# Lpgat1 Acyl-CoA:lysophosphatidylglycerol acyltransferase 1, Mus musculus

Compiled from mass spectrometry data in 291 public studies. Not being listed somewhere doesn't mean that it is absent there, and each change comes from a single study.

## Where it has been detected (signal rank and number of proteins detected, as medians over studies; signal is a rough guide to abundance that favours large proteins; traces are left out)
- blood myeloid cells — #380 of 6000 (1 study)
- gonadal white adipocytes — #590 of 7600 (1 study)
- epididymal white adipose tissue — #1200 of 4800 (5 studies, 580 to 1600)
- Purkinje cells — #1000 of 2600 (1 study)
- gonadal adipose tissue — #1600 of 6400 (1 study)
- visceral adipose tissue — #1800 of 6300 (2 studies, 820 to 2700)
- subcutaneous adipose tissue — #1800 of 6200 (2 studies, 930 to 2600)
- neural retina — #1800 of 6200 (2 studies, 1500 to 2100)
- cerebellum — #1800 of 6000 (7 studies, 950 to 2400)
- adipose tissue — #1900 of 6500 (1 study)
- cardiomyocytes — #1900 of 5800 (2 studies, 1800 to 2100)
- retina — #1900 of 5400 (6 studies, 1700 to 2500)
- small intestine — #2200 of 6900 (1 study)
- hepatocytes — #2100 of 6600 (3 studies, 1900 to 2900)
- subcutaneous white adipose tissue — #2100 of 6100 (3 studies, 820 to 2200)
- thalamus — #2600 of 8800 (1 study)
- Hoxb8-derived neutrophils — #1700 of 3900 (1 study)
- lymph node fibroblastic reticular cells — #1500 of 2800 (1 study)
- intestine — #2200 of 6000 (4 studies, 1500 to 3400)
- granulosa cells — #1700 of 3200 (1 study)
- liver — #2200 of 5300 (65 studies, middle half 1900 to 2800)
- primary myoblasts — #2100 of 5000 (2 studies, 1800 to 2500)
- bone marrow neutrophils — #2000 of 4100 (2 studies)
- cortex — #2300 of 5400 (2 studies, 2300 to 2400)
- brain endothelial cells — #2800 of 7200 (1 study)
- brown adipose tissue — #2600 of 6100 (3 studies, 2000 to 3100)
- MIN6 cells — #3000 of 8300 (1 study)
- jejunum — #3000 of 7600 (2 studies, 2800 to 3100)
- nucleus accumbens — #2500 of 5400 (1 study)
- spinal cord macrophages — #3100 of 8400 (1 study)
- brain — #2600 of 5900 (28 studies, middle half 2200 to 2800)
- brainstem — #2400 of 5000 (2 studies, 2100 to 2700)
- small cell lung cancer cells — #2600 of 5700 (1 study)
- Y1 cells — #2000 of 3400 (1 study)
- heart left ventricle — #2100 of 3700 (2 studies, 980 to 3300)
- prefrontal cortex — #2600 of 5600 (4 studies, 2000 to 2800)
- cerebral cortex — #2700 of 5800 (10 studies, middle half 2500 to 3200)
- hypothalamus — #3000 of 6700 (4 studies, 2000 to 3400)
- lung — #3100 of 7400 (8 studies, middle half 2700 to 3600)
- embryo head — #3100 of 7400 (1 study)
- corpus callosum — #2600 of 5100 (2 studies, 2500 to 2800)
- spinal cord — #2700 of 5300 (2 studies, 2200 to 3300)
- forebrain excitatory neurons — #2600 of 4700 (1 study)
- lung neutrophils — #2400 of 4000 (2 studies)
- pancreatic islets — #3200 of 7200 (4 studies, 2600 to 4500)
- hepatoma cells — #3600 of 8600 (1 study)
- hippocampus — #2900 of 5600 (18 studies, middle half 2700 to 3500)
- synovial fluid cells — #2200 of 3100 (1 study)
- C2C12 cells — #3300 of 7200 (1 study)
- striatum — #3400 of 7200 (4 studies, 1700 to 3700)
- heart — #2900 of 5200 (10 studies, middle half 2600 to 3000)
- posterior presomitic mesoderm — #3500 of 7400 (1 study)
- Hepa 1-6 cells — #3600 of 7800 (1 study)
- quadriceps muscle — #2800 of 4700 (2 studies, 2300 to 3300)
- pancreatic cancer cells — #3500 of 7100 (1 study)
- round spermatids — #3200 of 6100 (2 studies, 3100 to 3400)
- soleus muscle — #3000 of 5100 (2 studies, 2800 to 3100)
- primary neurons — #4000 of 9200 (1 study)
- small intestine epithelium — #2900 of 4900 (1 study)
- muscle stem cells — #3500 of 6900 (1 study)
- fibroblasts — #3800 of 7900 (1 study)
- NIH-3T3 cells — #3200 of 5500 (2 studies, 2900 to 3500)
- MII oocytes — #3100 of 5200 (2 studies)
- lung fibroblasts — #3600 of 7100 (1 study)
- cultured microglia — #3600 of 7000 (1 study)
- forebrain — #3800 of 7600 (1 study)
- cortical neurons — #3400 of 6000 (3 studies, 3200 to 5200)
- skeletal muscle — #3600 of 6600 (2 studies, 3100 to 4100)
- kidney tubules — #3600 of 6600 (1 study)
- embryonic fibroblasts — #3700 of 6800 (11 studies, middle half 2900 to 4200)
- anterior presomitic mesoderm — #3800 of 7500 (1 study)
- late 1-cell embryo — #3300 of 5200 (2 studies, 3000 to 3500)
- ML-1 cells — #3800 of 7000 (1 study)
- colon epithelial cells — #3600 of 6200 (2 studies, 3200 to 4000)
- marginal zone B cells — #3200 of 4900 (1 study)
- splenic marginal zone B cells — #3200 of 4900 (1 study)
- macrophages — #3400 of 5500 (2 studies, 3200 to 3600)
- Neuro-2a cells — #4000 of 7200 (2 studies, 3000 to 4900)
- testis — #4000 of 7200 (2 studies, 3200 to 4800)
- hippocampal neurons — #4000 of 7300 (2 studies, 3500 to 4500)
- kidney — #3900 of 6600 (12 studies, middle half 3200 to 4400)
- LLC cells — #3500 of 5500 (1 study)
- ileum — #3800 of 6100 (1 study)
- somites — #4200 of 7500 (1 study)
- B cells — #4100 of 7000 (2 studies, 3800 to 4400)
- dorsal root ganglion — #4600 of 8800 (2 studies, 4500 to 4700)
- microglia — #4600 of 8500 (2 studies, 3200 to 6000)
- peritoneal macrophages — #4100 of 6800 (1 study)
- intestinal epithelial cells — #4300 of 7300 (1 study)
- colon — #4800 of 8800 (3 studies, 4400 to 5600)
- splenic red pulp macrophages — #4100 of 6400 (1 study)
- T cells — #4400 of 7400 (1 study)
- MutuDC cells — #4100 of 6400 (1 study)
- LM3 cells — #3900 of 5800 (1 study)
- bone marrow — #4500 of 7600 (2 studies, 4000 to 5100)
- MH22a cells — #4100 of 6300 (1 study)
- tenocytes — #4200 of 6200 (1 study)
- stomach — #4700 of 8000 (2 studies, 4500 to 5000)
- large intestine — #4600 of 7300 (1 study)
- proximal colon — #4200 of 5900 (1 study)
- pancreas — #4700 of 7400 (2 studies, 4500 to 4800)
- spermatocytes — #4600 of 7000 (1 study)
- podocytes — #4900 of 7400 (1 study)
- spleen — #5300 of 8500 (4 studies, 4700 to 5900)
- bone marrow-derived macrophages — #5200 of 7800 (3 studies, 3400 to 5300)
- thoracic aorta — #5500 of 7900 (1 study)
- glomeruli — #6500 of 9700 (1 study)

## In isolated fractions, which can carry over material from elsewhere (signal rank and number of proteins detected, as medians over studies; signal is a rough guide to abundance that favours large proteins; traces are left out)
- adipocytes, extracellular vesicles — #200 of 1800 (1 study)
- placenta, extracellular vesicles — #200 of 1200 (1 study)
- intestine, integral membranes — #300 of 1900 (1 study)
- gonadal white adipocytes, culture medium — #1000 of 6900 (1 study)
- brain, membranes — #970 of 4600 (1 study)
- liver, mitochondria — #820 of 2700 (1 study)
- cerebral cortex, synaptosomes — #2000 of 8100 (1 study)
- liver, cytoplasm — #1800 of 6600 (1 study)

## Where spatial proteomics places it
- endoplasmic reticulum — cortical neurons, kidney, liver

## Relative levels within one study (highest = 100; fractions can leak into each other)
- liver 100, brain 70, kidney 40
- cerebellum 100, cerebral cortex 71, hippocampus 48
- liver 100, brain 94, kidney 56
- gonadal adipose tissue 100, subcutaneous white adipose tissue 72, brain 59, lung 48, down to stomach 16
- dorsal spinal cord 100, dorsal root ganglion 68, sciatic nerve 28
- cerebellum 100, frontal cortex 54, tectum 53, striatum 48, down to septum 34
- fractions of 4T1 cells: blebbisomes 100, 2800 g pellet 83, large extracellular vesicles 64, small extracellular vesicles 25

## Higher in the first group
- adipocyte-derived extracellular vesicles from epididymal white adipose tissue of male C57BL/6J mice, isolated by size-exclusion chromatography | obese vs lean mice, SEC-isolated AdEVs | 3.6x (n=4)
- primary B cells from mouse lymph nodes, activated in culture | LPS + IL-4 stimulation vs naive | 3.4x (n=3)
- brain of C57BL/6J mice | 4 weeks vs 1 week of age | 2x (n=9)
- primary CD4+ T cells from mice transduced with an empty vector | CD3/CD28 activation for 24 h vs non-stimulated, empty vector | 1.5x (n=4)
- primary CD4+ T cells from mice transduced with an empty vector | CD3/CD28 activation for 48 h vs non-stimulated, empty vector | 2.2x (n=4)
- EpCAM+ colonic epithelial cells sorted from distal colon of C57BL/6 mice | wild-type C. rodentium-attached cells (6 dpi) vs uninfected | 1.9x (n=3)
- EpCAM+ colonic epithelial cells sorted from distal colon of C57BL/6 mice | CRM12 C. rodentium-attached cells (6 dpi) vs uninfected | 1.8x (n=3)
- mouse embryonic fibroblasts and early iPSC colonies during reprogramming with Yamanaka factors | CYLD-deficient vs wild-type, day 3 of reprogramming | 1.5x (n=3)
- mouse embryonic fibroblasts and early iPSC colonies during reprogramming with Yamanaka factors | CYLD-deficient vs wild-type, day 4 of reprogramming | 2.4x (n=3)
- mouse EPP2 pancreatic cancer cells with doxycycline-induced Cas9 | Ctu1 knockout vs control, both with 50 nM rapamycin | 1.5x (n=5)
- mouse EPP2 pancreatic cancer cells with doxycycline-induced Cas9 | Elp3 knockout vs control, both with 50 nM rapamycin | 1.5x (n=5)
- neutrophils differentiated from mouse Hoxb8 cells for 4 days vs mouse Hoxb8 cell-derived progenitors, before differentiation | day 4 neutrophils vs day 0 progenitors, control cells | 7.5x (n=3)
- inguinal white adipose tissue of adult male C57BL/6J mice | high-fat diet-induced obesity vs chow-fed control | 2.5x (n=5)
- intestinal epithelial cells isolated from the colon of mice | wild-type Citrobacter rodentium infection vs uninfected | 1.6x (n=2)
- mouse small intestinal organoids grown in culture | hymeglusin vs untreated control | 1.7x (n=3)
- mini-gut organoids grown from mouse Lgr5+ intestinal stem cells in Matrigel | differentiated enterocyte-like state (Wnt inhibition with IWP-2) vs crypt-like state (Wnt stimulation with CHIR99021) | 1.7x (n=3)
- mini-gut organoids grown in Matrigel from mouse Lgr5+ intestinal stem cells | differentiated (Wnt inhibition, IWP-2) vs crypt-like (Wnt stimulation, CHIR99021) | 1.6x (n=3)
- mitochondria isolated from liver of adult C3H/HeJ mice | DEN-induced tumor vs nontumor tissue of DEN-treated mice | 2.5x (n=9)
- liver of BALB/c nude mice | SEKI melanoma xenograft cachexia vs tumour-free controls, females | 1.3x (n=2)
- liver of BALB/c nude mice | SEKI melanoma xenograft cachexia vs tumour-free controls, males | 1.4x (n=2)
- liver of male C57BL/6 mice | NPLC0393 vs no NPLC0393, both with CCl4 | 1.5x (n=3)
- liver of mice | HPRT1 DsiRNA lipid nanoparticles vs no lipid nanoparticles, LDLR knockout | 1.6x (n=3)
- liver of female Lal-/- (lysosomal acid lipase-deficient) mice | lanifibranor (30 mg/kg, 21 days) vs vehicle | 1.7x (n=4)
- cytoplasmic fraction of livers from 3-month-old C57BL/6 mice | hepatocyte-specific Atg7 knockout vs control | 2.1x
- liver of adult male CD2F1 mice | C26 tumour-bearing cachexia vs PBS control, both vehicle-treated | 3x (n=4)
- pancreas of mice | cerulein-induced acute pancreatitis vs sham | 1.7x (n=6)
- pancreatic islets of female mice | beta-cell Vps41 knockout vs floxed control | 1.9x (n=3)
- quadriceps muscle of young mice | voluntary wheel running vs sedentary, female mice at ZT16 | 1.8x (n=3)
- sorted male germ cells from mouse testis | early diplotene vs late pachytene spermatocytes | 1.9x (n=3)
- spleen of C57BL/6J mice | 4 weeks vs 1 week of age | 2.1x (n=10)
- subcutaneous white adipose tissue of adult male C57BL/6 mice | high-fat diet vs control diet | 2.7x (n=6)
- murine T cells | hypoxia vs normoxia, wild type | 1.7x (n=4)
- visceral white adipose tissue of adult male C57BL/6 mice | high-fat diet vs control diet | 1.9x (n=6)
- visceral white adipose tissue of adult male C57BL/6 mice | high-fat diet in low responders vs control diet | 1.9x (n=6)

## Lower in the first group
- splenic CD23+ B cells from mice, purified and stimulated in vitro | TLR9 ligand added vs none, in wild-type B cells stimulated with anti-IgM and anti-CD40 | 1.3x (n=4)
- B cells purified from lymph nodes of adult C57BL/6 mice | anti-CD40 + IL-4 (40 h) vs naive | 1.6x (n=3)
- B cells purified from lymph nodes of adult C57BL/6 mice | anti-IgM (40 h) vs naive | 1.6x (n=3)
- B cells purified from lymph nodes of adult C57BL/6 mice | anti-IgM + anti-CD40 (40 h) vs naive | 2x (n=3)
- B cells purified from lymph nodes of adult C57BL/6 mice | anti-IgM + anti-CD40 + IL-4 (40 h) vs naive | 2x (n=3)
- B cells purified from lymph nodes of adult C57BL/6 mice | anti-IgM + IL-4 (40 h) vs naive | 1.8x (n=3)
- brown adipose tissue of mice | Emc3 knockout vs floxed control | 3x (n=3)
- isolated colonic epithelial cells of mice | epithelial Dhps deletion vs floxed control, both infected with Citrobacter rodentium | 3.8x (n=3)
- epididymal visceral white adipose tissue of mice | 8 weeks high-fat diet vs 8 weeks regular chow | 2.7x (n=5)
- epididymal visceral white adipose tissue of mice | 4 weeks high-fat diet then 4 weeks chow vs 8 weeks regular chow | 4.6x (n=5)
- medium conditioned for 24 h by gonadal white adipose tissue adipocytes from high-fat-diet-fed mice | medium from Atg7 knockout adipocytes vs medium from wild type adipocytes, both on high-fat diet | 1.8x (n=4)
- liver of C57BL/6J mice | 4 weeks vs 1 week of age | 1.8x (n=10)
- liver of mice | liver-specific Lonp1 knockout vs wild type | 1.9x (n=3)
- distant normal liver tissue of mice with hepatocellular carcinoma | HCC recurrence vs no recurrence | 1.9x (n=7)
- subcutaneous white adipose tissue of male C57BL/6J mice | cold (5 °C) vs thermoneutral (30 °C), 3 weeks | 1.7x (n=5)
- superior mesenteric artery of 14-week-old mice | smooth muscle-specific LRP1 knockout vs wild type | quantified only in wild type (n=4)

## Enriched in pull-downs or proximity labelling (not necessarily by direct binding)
- streptavidin pull-downs of biotinylated proteins from isolated cortical blood vessels of adult mice with astrocyte-specific AAV expression | astrocyte TurboID endfoot pull-down vs tdTomato control pull-down, both PBS-injected | 3.8x (n=3)
- streptavidin pull-downs of biotinylated proteins from isolated cortical blood vessels of adult mice with astrocyte-specific AAV expression | astrocyte TurboID endfoot pull-down vs tdTomato control pull-down, both LPS-injected | 5.1x (n=3)

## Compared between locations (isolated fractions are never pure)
- Mus musculus | isolated brain endothelial cells vs full brain tissue | 3.5x lower (n=4)
- Mus musculus | cerebellum vs frontal cortex | 1.8x higher (n=8)
- Mus musculus | cTECs vs mTECs | 1.6x lower (n=3)
- Mus musculus | kidney vs brain | 1.8x lower (n=2)
- Mus musculus | kidney vs brain | 1.7x lower (n=2)
- Mus musculus nuclear extract | kidney vs liver, ZT4 | 5.4x lower (n=3)
- Mus musculus nuclear extract | kidney vs liver, ZT7 | 5.6x lower (n=3)
- Mus musculus | Lgr5-high cells vs Lgr5-low cells | 3.1x lower (n=12)
- Mus musculus | liver vs brain | 1.4x higher (n=2)
- Mus musculus nuclear extract | lung vs liver, ZT7 | 2x lower (n=3)
- Mus musculus | pDC vs cDC1 | 1.7x higher (n=4)
- Mus musculus | pDC vs cDC2 | 2.2x higher (n=4)